== Protein NRT1/ PTR FAMILY 3.1 (NPF3.1) in Arabidopsis thaliana ==

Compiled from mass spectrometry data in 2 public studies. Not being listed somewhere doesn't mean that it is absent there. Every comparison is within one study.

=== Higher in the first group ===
• Cvi-0 vs Col-0, imbibed seeds, polysomal fraction — seeds of Arabidopsis thaliana accession Cvi-0 vs seeds of Arabidopsis thaliana accession Col-0 — quantified only in Cvi IM poly (n=3)

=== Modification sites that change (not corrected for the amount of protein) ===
• K309 ubiquitination (K-ε-GG) (Q9SX20): dexamethasone (10 µM, 6 h, VND7 induction) vs mock, in VND7-VP16-GR line — 10-day-old Arabidopsis thaliana seedlings — quantified only in VND7 mock (n=4)
• K6 ubiquitination (K-ε-GG) (Q9SX20): dexamethasone (10 µM, 6 h, VND7 induction) vs mock, in VND7-VP16-GR line — 10-day-old Arabidopsis thaliana seedlings — 7.2x lower (n=4)